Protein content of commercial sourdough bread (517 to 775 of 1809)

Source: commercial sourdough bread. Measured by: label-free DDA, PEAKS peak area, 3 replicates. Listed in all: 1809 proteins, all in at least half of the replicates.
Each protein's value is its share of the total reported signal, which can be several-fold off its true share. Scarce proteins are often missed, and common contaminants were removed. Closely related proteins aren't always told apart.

rank	gene	description	matched_species	amount (ppm)
517	RPL16B	Large ribosomal subunit protein uL13B	Saccharomyces cerevisiae	67
518	A0A3B5Y5J8	Guanine nucleotide-binding protein subunit beta-like protein A	Triticum aestivum	67
519	MDH1	Malate dehydrogenase, mitochondrial	Saccharomyces cerevisiae	67
520	Taxi-IV	Xylanase inhibitor TAXI-IV	Triticum aestivum	67
521	CFC21_059910	Bifunctional inhibitor/plant lipid transfer protein/seed storage helical domain-containing protein	Triticum aestivum	67
522	LOC123428309	Predicted protein	Hordeum vulgare	66
523	CFC21_056597	Dehydrin	Triticum aestivum	66
524	CFC21_034004	Small ubiquitin-related modifier	Triticum aestivum	66
525	CAMPLR22A2D_LOCUS2925	ATP synthase subunit d mitochondrial	Triticum aestivum	65
526	CFC21_033002	Peroxidase	Triticum aestivum	65
527	CFC21_104751	Bifunctional inhibitor/plant lipid transfer protein/seed storage helical domain-containing protein	Triticum aestivum	64
528	CFC21_040060	Dienelactone hydrolase domain-containing protein	Triticum aestivum	64
529	ASC1	Small ribosomal subunit protein RACK1	Saccharomyces cerevisiae	64
530	CFC21_017232	Clp R domain-containing protein	Triticum aestivum	63
531	CFC21_050624	Cytochrome b5 heme-binding domain-containing protein	Triticum aestivum	63
532	DED1	ATP-dependent RNA helicase DED1	Saccharomyces cerevisiae	63
533	CFC21_105441	Protein kinase domain-containing protein	Triticum aestivum	63
534	LOC123428506	inorganic diphosphatase	Hordeum vulgare	63
535	TSA1	Peroxiredoxin TSA1	Saccharomyces cerevisiae	63
536	SSC1	Import motor subunit, mitochondrial	Saccharomyces cerevisiae	62
537	CFC21_111868	Glycosyl hydrolase family 13 catalytic domain-containing protein	Triticum aestivum	62
538	CFC21_063328	Glycosyltransferase 61 catalytic domain-containing protein	Triticum aestivum	62
539	CFC21_108261	SHSP domain-containing protein	Triticum aestivum	62
540	A0A3B6TB89	BAG domain-containing protein	Triticum aestivum	61
541	CFC21_059387	60S ribosomal protein L21	Triticum aestivum	61
542	CFC21_093856	UspA domain-containing protein	Triticum aestivum	61
543	LOC123096669	Phytocyanin domain-containing protein	Triticum aestivum	61
544	LOC123404415	Aspartic proteinase oryzasin-1	Hordeum vulgare	61
545	ADH2	Alcohol dehydrogenase 2	Saccharomyces cerevisiae	60
546	CFC21_103348	Enoyl reductase (ER) domain-containing protein	Triticum aestivum	59
547	CFC21_019026	Thioredoxin domain-containing protein	Triticum aestivum	59
548	LOC123439497	Predicted protein	Hordeum vulgare	58
549	CFC21_097162	Fasciclin-like protein FLA31	Triticum aestivum	58
550	CFC21_009670	OB domain-containing protein	Triticum aestivum	58
551	CFC21_023548	60S ribosomal protein L35	Triticum aestivum	58
552	LOC123040796	Heat shock 70 kDa protein 14	Triticum aestivum	57
553	LOC123443428	NAD(P)H dehydrogenase (quinone)	Hordeum vulgare	57
554	CFC21_063923	Thaumatin-like protein	Triticum aestivum	57
555	CFC21_058947	Small ribosomal subunit protein uS2	Triticum aestivum	57
556	CFC21_052167	fumarate hydratase	Triticum aestivum	57
557	RPS26B	Small ribosomal subunit protein eS26B	Saccharomyces cerevisiae	57
558	LOC123059761	Heat shock 70 kDa protein mitochondrial	Triticum aestivum	56
559	CFC21_016619	Ribosomal protein L15	Triticum aestivum	56
560	SUC2	Invertase 2	Saccharomyces cerevisiae	56
561	CFC21_060102	5-methyltetrahydropteroyltriglutamate--homocysteine S-methyltransferase	Triticum aestivum	56
562	LOC123054635	argininosuccinate synthase	Triticum aestivum	56
563	CFC21_017136	Uncharacterized protein	Triticum aestivum	55
564	LOC123439097	4-hydroxy-7-methoxy-3-oxo-3 4-dihydro-2H-1 4-benzoxazin-2-yl glucosidebeta-D-glucosidase	Hordeum vulgare	55
565	LOC123452830	Clathrin heavy chain	Hordeum vulgare	54
566	CFC21_101722	Serpin domain-containing protein	Triticum aestivum	54
567	CFC21_068240	H15 domain-containing protein	Triticum aestivum	54
568	LOC123189923	STI1 domain-containing protein	Triticum aestivum	54
569	A0A3B5Z0A0	Uncharacterized protein	Triticum aestivum	54
570	LOC123045681	Prohibitin	Triticum aestivum	54
571	CFC21_055414	6-phosphogluconate dehydrogenase decarboxylating	Triticum aestivum	53
572	LOC123065360	Ribosomal eL28/Mak16 domain-containing protein	Triticum aestivum	53
573	CFC21_106676	RuBisCO large subunit-binding protein subunit beta chloroplastic	Triticum aestivum	53
574	CFC21_010307	Bifunctional inhibitor/plant lipid transfer protein/seed storage helical domain-containing protein	Triticum aestivum	53
575	OLA1	Obg-like ATPase 1	Saccharomyces cerevisiae	53
576	CFC21_062993	Proteasome subunit alpha type	Triticum aestivum	53
577	LOC123407251	Peptidyl-prolyl cis-trans isomerase	Hordeum vulgare	53
578	CAMPLR22A2D_LOCUS2419	Genome assembly chromosome: II	Triticum aestivum	52
579	CFC21_036219	Calcyclin-binding protein	Triticum aestivum	52
580	CFC21_041695	Purple acid phosphatase	Triticum aestivum	52
581	CFC21_005477	Cupin type-1 domain-containing protein	Triticum aestivum	52
582	LOC123425896	Uncharacterized protein	Hordeum vulgare	52
583	Xip-III	Xylanase inhibitor XIP-III	Triticum aestivum	51
584	IMD3	Inosine-5'-monophosphate dehydrogenase 3	Saccharomyces cerevisiae	51
585	CFC21_096843	Knottin scorpion toxin-like domain-containing protein	Triticum aestivum	51
586	CFC21_106900	Acid phosphatase	Triticum aestivum	51
587	PSA1	Mannose-1-phosphate guanyltransferase	Saccharomyces cerevisiae	51
588	CFC21_009248	Glucose-1-phosphate adenylyltransferase	Triticum aestivum	51
589	AO440_002824	40S ribosomal protein S27	Candida glabrata	50
590	CFC21_063991	5-methyltetrahydropteroyltriglutamate--homocysteine S-methyltransferase	Triticum aestivum	50
591	CYC1	Cytochrome c isoform 1	Saccharomyces cerevisiae	50
592	CFC21_098616	Uncharacterized protein	Triticum aestivum	50
593	CFC21_045973	Translocon-associated protein subunit beta	Triticum aestivum	49
594	CFC21_061765	Uncharacterized protein	Triticum aestivum	49
595	CFC21_071852	formate--tetrahydrofolate ligase	Triticum aestivum	49
596	CFC21_108038	Aldose 1-epimerase	Triticum aestivum	49
597	LOC123452477	Succinate dehydrogenase [ubiquinone] flavoprotein subunit mitochondrial	Hordeum vulgare	49
598	bmy2	Beta-amylase	Hordeum vulgare	49
599	A0A8I6Y493	Bifunctional inhibitor/plant lipid transfer protein/seed storage helical domain-containing protein	Hordeum vulgare	49
600	CFC21_047884	Uncharacterized protein	Triticum aestivum	49
601	CFC21_097917	Polyadenylate-binding protein	Triticum aestivum	48
602	RPS23B	Small ribosomal subunit protein uS12B	Saccharomyces cerevisiae	48
603	CFC21_018664	26S proteasome non-ATPase regulatory subunit 1 homolog	Triticum aestivum	48
604	CFC21_102597	Uncharacterized protein	Triticum aestivum	48
605	RPS2	Small ribosomal subunit protein uS5	Saccharomyces cerevisiae	48
606	CFC21_022414	Phospho-2-dehydro-3-deoxyheptonate aldolase	Triticum aestivum	48
607	LOC123098263	Mitochondrial processing peptidase beta subunit	Triticum aestivum	47
608	TMA19	Translationally-controlled tumor protein homolog	Saccharomyces cerevisiae	47
609	CFC21_109267	Co-chaperone protein p23	Triticum aestivum	47
610	LOC123413238	T-complex protein 1 subunit gamma	Hordeum vulgare	47
611	LOC123444722	tRNA-binding domain-containing protein	Hordeum vulgare	47
612	A0A3B6B623	D-3-phosphoglycerate dehydrogenase	Triticum aestivum	47
613	Em-D1	Em protein	Triticum aestivum	47
614	LOC123428004	Adenosylhomocysteinase	Hordeum vulgare	47
615	CFC21_047866	Glutaredoxin-dependent peroxiredoxin	Triticum aestivum	46
616	CFC21_102371	Caffeoyl-CoA O-methyltransferase	Triticum aestivum	46
617	CFC21_039831	PH domain-containing protein	Triticum aestivum	46
618	CFC21_052197	40S ribosomal protein S21	Triticum aestivum	46
619	LOC123411823	Predicted protein	Hordeum vulgare	46
620	LOC123401345	AAA+ ATPase domain-containing protein	Hordeum vulgare	46
621	SHM2	Serine hydroxymethyltransferase, cytosolic	Saccharomyces cerevisiae	46
622	CFC21_072000	Glucose-6-phosphate isomerase	Triticum aestivum	45
623	LOC123443546	Coatomer subunit beta	Hordeum vulgare	45
624	CFC21_068063	Uncharacterized protein	Triticum aestivum	44
625	LOC123447464	Glutamine synthetase	Hordeum vulgare	44
626	CFC21_011093	RanBD1 domain-containing protein	Triticum aestivum	44
627	CFC21_066139	Oil body-associated protein 1A	Triticum aestivum	44
628	CFC21_012372	Uncharacterized protein	Triticum aestivum	44
629	LOC123087809	Tr-type G domain-containing protein	Triticum aestivum	44
630	CFC21_012543	Delta-1-pyrroline-5-carboxylate synthase	Triticum aestivum	44
631	VMA2	V-type proton ATPase subunit B	Saccharomyces cerevisiae	43
632	CFC21_015182	L-ascorbate peroxidase	Triticum aestivum	43
633	CFC21_040237	SHSP domain-containing protein	Triticum aestivum	43
634	CFC21_091473	Eukaryotic translation initiation factor 3 subunit F	Triticum aestivum	43
635	MCR1	NADH-cytochrome b5 reductase 2	Saccharomyces cerevisiae	43
636	CFC21_053830	Ribosomal protein	Triticum aestivum	42
637	GPP1	Glycerol-1-phosphate phosphohydrolase 1	Saccharomyces cerevisiae	42
638	LSP1	Sphingolipid long chain base-responsive protein LSP1	Saccharomyces cerevisiae	42
639	CFC21_107997	Sucrose synthase	Triticum aestivum	42
640	CFC21_061524	UDP-arabinopyranose mutase	Triticum aestivum	42
641	CFC21_077263	UBC core domain-containing protein	Triticum aestivum	42
642	CFC21_073837	40S ribosomal protein S12	Triticum aestivum	41
643	CFC21_063927	Thaumatin-like protein	Triticum aestivum	41
644	CAMPLR22A2D_LOCUS1134	Cysteine proteinase inhibitor	Triticum aestivum	41
645	LOC123432180	Predicted protein	Hordeum vulgare	41
646	CFC21_011239	BRO1 domain-containing protein	Triticum aestivum	41
647	LOC123447304	Bifunctional inhibitor/plant lipid transfer protein/seed storage helical domain-containing protein	Hordeum vulgare	41
648	RPL30	Large ribosomal subunit protein eL30	Saccharomyces cerevisiae	41
649	CFC21_018328	FAS1 domain-containing protein	Triticum aestivum	41
650	CFC21_012134	Uncharacterized protein	Triticum aestivum	41
651	RPL38	Large ribosomal subunit protein eL38	Saccharomyces cerevisiae	41
652	CFC21_097817	Ribosomal protein	Triticum aestivum	41
653	CFC21_043252	Carbohydrate kinase PfkB domain-containing protein	Triticum aestivum	40
654	HXK2	Hexokinase-2	Saccharomyces cerevisiae	40
655	LOC123048197	Uncharacterized protein	Triticum aestivum	40
656	CFC21_087073	cellulase	Triticum aestivum	40
657	LOC123395356	Enoyl-[acyl-carrier-protein] reductase (NADH)	Hordeum vulgare	40
658	tuf	Elongation factor Tu	Lactiplantibacillus plantarum	40
659	TUBA	Tubulin alpha chain	Triticum aestivum	40
660	CFC21_062585	Glycosyl hydrolase family 95 N-terminal domain-containing protein	Triticum aestivum	40
661	LOC123182072	Cytochrome c domain-containing protein	Triticum aestivum	40
662	LOC123426077	Dihydrolipoyl dehydrogenase	Hordeum vulgare	40
663	LOC123427208	Proliferating cell nuclear antigen	Hordeum vulgare	40
664	OEP16-2	Outer membrane channel protein OEP16-2	Triticum aestivum	40
665	RPL33A	Large ribosomal subunit protein eL33A	Saccharomyces cerevisiae	39
666	CFC21_097558	Uncharacterized protein	Triticum aestivum	39
667	CFC21_009749	Knottin scorpion toxin-like domain-containing protein	Triticum aestivum	39
668	CFC21_009748	Knottin scorpion toxin-like domain-containing protein	Triticum aestivum	39
669	LOC123061608	Malate dehydrogenase	Triticum aestivum	39
670	CaM13-7A	Calmodulin	Triticum aestivum	39
671	F2E2L5	Predicted protein	Hordeum vulgare	39
672	CFC21_062794	SMP domain-containing protein	Triticum aestivum	39
673	CFC21_065019	Actin	Triticum aestivum	39
674	RPS28B	Small ribosomal subunit protein eS28B	Saccharomyces cerevisiae	39
675	CFC21_022971	isopentenyl-diphosphate Delta-isomerase	Triticum aestivum	39
676	CFC21_075178	Pectinesterase inhibitor domain-containing protein	Triticum aestivum	39
677	HOM6	Homoserine dehydrogenase	Saccharomyces cerevisiae	39
678	A0A3B5YSY9	Carboxypeptidase	Triticum aestivum	39
679	CFC21_071974	Uncharacterized protein	Triticum aestivum	39
680	CFC21_022009	Cysteine proteinase inhibitor	Triticum aestivum	38
681	CAMPLR22A2D_LOCUS5386	Calreticulin	Triticum aestivum	38
682	CFC21_040828	Single-stranded DNA binding protein Ssb-like OB fold domain-containing protein	Triticum aestivum	38
683	CFC21_067483	Dehydrin	Triticum aestivum	38
684	CFC21_108225	Annexin	Triticum aestivum	38
685	CFC21_095993	Nucleosome assembly protein	Triticum aestivum	38
686	CFC21_072153	Eukaryotic translation initiation factor 3 subunit E	Triticum aestivum	38
687	CFC21_066655	Pyruvate dehydrogenase E1 component subunit beta	Triticum aestivum	37
688	CFC21_014022	Carboxypeptidase	Triticum aestivum	37
689	CFC21_073636	aspartate-semialdehyde dehydrogenase	Triticum aestivum	37
690	LOC123148668	26S proteasome non-ATPase regulatory subunit 2 homolog	Triticum aestivum	37
691	CFC21_060041	Formate dehydrogenase mitochondrial	Triticum aestivum	37
692	CAMPLR22A2D_LOCUS1442	Genome assembly chromosome: II	Triticum aestivum	37
693	CFC21_096908	CS domain-containing protein	Triticum aestivum	37
694	CFC21_109002	peptidylprolyl isomerase	Triticum aestivum	37
695	UGP1	UTP--glucose-1-phosphate uridylyltransferase	Saccharomyces cerevisiae	37
696	CFC21_093316	Peptidase M20 dimerisation domain-containing protein	Triticum aestivum	36
697	LOC123400027	Predicted protein	Hordeum vulgare	36
698	UES	Bowman-Birk serine protease inhibitors family domain-containing protein	Triticum aestivum	36
699	A0A8I6W5Q4	Prefoldin subunit 5	Hordeum vulgare	36
700	CFC21_049324	Dolichyl-diphosphooligosaccharide--protein glycosyltransferase subunit 2	Triticum aestivum	36
701	CFC21_069861	60S ribosomal protein L36	Triticum aestivum	36
702	CFC21_068032	Bifunctional inhibitor/plant lipid transfer protein/seed storage helical domain-containing protein	Triticum aestivum	36
703	CFC21_102154	Aldehyde dehydrogenase domain-containing protein	Triticum aestivum	36
704	LOC123413098	Bowman-Birk serine protease inhibitors family domain-containing protein	Hordeum vulgare	36
705	CFC21_051794	UDP-glucuronate decarboxylase	Triticum aestivum	36
706	CFC21_091260	Uncharacterized protein	Triticum aestivum	36
707	LOC123172059	Proteasome subunit alpha type	Triticum aestivum	35
708	LOC123427932	AAA+ ATPase domain-containing protein	Hordeum vulgare	35
709	CFC21_055912	C2 domain-containing protein	Triticum aestivum	35
710	SOD3.2	Superoxide dismutase	Triticum aestivum	35
711	LOC123445187	proline--tRNA ligase	Hordeum vulgare	35
712	CFC21_074461	Dihydrolipoamide acetyltransferase component of pyruvate dehydrogenase complex	Triticum aestivum	35
713	CFC21_091429	3-isopropylmalate dehydratase	Triticum aestivum	35
714	A0A8I6WZC4	SHSP domain-containing protein	Hordeum vulgare	35
715	CAMPLR22A2D_LOCUS1333	Genome assembly chromosome: II	Triticum aestivum	35
716	LOC123039083	H(+)-exporting diphosphatase	Triticum aestivum	35
717	LOC123445656	Predicted protein	Hordeum vulgare	34
718	LOC123443698	Predicted protein	Hordeum vulgare	34
719	CFC21_088051	Vacuolar proton pump subunit B	Triticum aestivum	34
720	CDC48	Cell division control protein 48	Saccharomyces cerevisiae	34
721	CFC21_021810	60S ribosomal protein L22	Triticum aestivum	34
722	CFC21_061793	HIT domain-containing protein	Triticum aestivum	34
723	CFC21_047037	Uncharacterized protein	Triticum aestivum	34
724	BGL2	Glucan 1,3-beta-glucosidase	Saccharomyces cerevisiae	34
725	CFC21_019876	Ubiquitin-conjugating enzyme	Triticum aestivum	34
726	PR61		Triticum aestivum	34
727	CFC21_047786	ATP synthase subunit beta	Triticum aestivum	34
728	CFC21_038412	Peroxidase	Triticum aestivum	33
729	CFC21_037018	Ribosomal protein	Triticum aestivum	33
730	MIR1	Mitochondrial phosphate carrier protein	Saccharomyces cerevisiae	33
731	LOC123158361	K Homology domain-containing protein	Triticum aestivum	33
732	STI1	Heat shock protein STI1	Saccharomyces cerevisiae	33
733	CAMPLR22A2D_LOCUS2032	Genome assembly chromosome: II	Triticum aestivum	33
734	TKL2	Transketolase 2	Saccharomyces cerevisiae	33
735	CFC21_068757	Dolichyl-diphosphooligosaccharide--protein glycosyltransferase subunit 1	Triticum aestivum	33
736	CFC21_005210	Cupin type-1 domain-containing protein	Triticum aestivum	33
737	CFC21_061309	PdxS/SNZ N-terminal domain-containing protein	Triticum aestivum	33
738	CFC21_047432	Protein SGT1 homolog	Triticum aestivum	33
739	LOC123449571	alanine--glyoxylate transaminase	Hordeum vulgare	33
740	CFC21_012566	GH18 domain-containing protein	Triticum aestivum	33
741	CFC21_078123	SHSP domain-containing protein	Triticum aestivum	33
742	LOC123402876	Aconitase A/isopropylmalate dehydratase small subunit swivel domain-containing protein	Hordeum vulgare	33
743	CFC21_109742	Abscisic acid receptor 9	Triticum aestivum	32
744	CFC21_088464	Adenosine kinase	Triticum aestivum	32
745	CFC21_010686	methenyltetrahydrofolate cyclohydrolase	Triticum aestivum	32
746	CFC21_043675	Knottin scorpion toxin-like domain-containing protein	Triticum aestivum	32
747	CFC21_087171	Calnexin	Triticum aestivum	32
748	TPS1	Alpha,alpha-trehalose-phosphate synthase [UDP-forming] 56 kDa subunit	Saccharomyces cerevisiae	32
749	LOC123401440	AAA+ ATPase domain-containing protein	Hordeum vulgare	32
750	CFC21_059781	Clp R domain-containing protein	Triticum aestivum	31
751	CFC21_023885	SHSP domain-containing protein	Triticum aestivum	31
752	LYS1	Saccharopine dehydrogenase [NAD(+), L-lysine-forming]	Saccharomyces cerevisiae	31
753	LOC123063029	Obg-like ATPase 1	Triticum aestivum	31
754	CFC21_008998	Ubiquitin-like domain-containing protein	Triticum aestivum	31
755	LOC123410525	Predicted protein	Hordeum vulgare	30
756	CFC21_038018	Peptidase A1 domain-containing protein	Triticum aestivum	30
757	LOC123407454	Enoyl-[acyl-carrier-protein] reductase (NADH)	Hordeum vulgare	30
758	CFC21_015361	PH domain-containing protein	Triticum aestivum	30
759	CFC21_092266	Fumarylacetoacetase	Triticum aestivum	30
760	URA2	Multifunctional protein URA2	Saccharomyces cerevisiae	30
761	LYS9	Saccharopine dehydrogenase [NADP(+), L-glutamate-forming]	Saccharomyces cerevisiae	30
762	CFC21_072418	Proteasome subunit beta	Triticum aestivum	30
763	CFC21_061003	Protein transport protein Sec24-like CEF	Triticum aestivum	30
764	CFC21_109033	Sulfite oxidase	Triticum aestivum	30
765	CFC21_096733	FAD/NAD(P)-binding domain-containing protein	Triticum aestivum	30
766	CFC21_051460	Heat shock protein 70	Triticum aestivum	29
767	A0A3B6TH67	GH18 domain-containing protein	Triticum aestivum	29
768	LOC123446918	Cupin type-1 domain-containing protein	Hordeum vulgare	29
769	CFC21_060766	Serpin domain-containing protein	Triticum aestivum	29
770	PMA2	Plasma membrane ATPase 2	Saccharomyces cerevisiae	29
771	CFC21_075139	Uncharacterized protein	Triticum aestivum	29
772	CFC21_013168	Clp R domain-containing protein	Triticum aestivum	29
773	CFC21_089301	peptidylprolyl isomerase	Triticum aestivum	29
774	LOC123413551	Glyceraldehyde-3-phosphate dehydrogenase	Hordeum vulgare	29
775	CFC21_044743	Peroxidase	Triticum aestivum	29